== 5570648 Cystathionine beta-synthase, Aedes aegypti [Q16YQ8] ==

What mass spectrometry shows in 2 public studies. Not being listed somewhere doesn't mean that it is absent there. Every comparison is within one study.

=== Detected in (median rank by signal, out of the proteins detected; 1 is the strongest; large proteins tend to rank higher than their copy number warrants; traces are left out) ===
- Aag-2 cells [no. 180 of 1400 (1 study)]
- Aag-2 cells (Aedes aegypti with Chikungunya virus) [no. 180 of 1300 (1 study)]
- larva [no. 510 of 860 (1 study)]